## Gallus gallus MRPS5, S5 DRBM domain-containing protein

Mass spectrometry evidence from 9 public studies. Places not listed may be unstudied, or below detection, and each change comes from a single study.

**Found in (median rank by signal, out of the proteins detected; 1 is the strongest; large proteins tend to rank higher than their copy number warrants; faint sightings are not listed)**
- midbrain  no. 1200 of 5800 (1 study)
- chondrogenic micromass culture  no. 1200 of 5900 (1 study)
- DT40 cells  no. 1400 of 5100 (2 studies, 1100 to 1800)
- liver  no. 1400 of 3300 (2 studies, 560 to 2300)
- brain  no. 2900 of 6300 (1 study)
- bursa of Fabricius (Gallus gallus with Reticuloendotheliosis virus)  no. 2800 of 5600 (1 study)

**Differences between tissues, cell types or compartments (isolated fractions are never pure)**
- migrasomes (trypsin) vs cell body [Gallus gallus embryo cells]: 2.1x higher (n=2)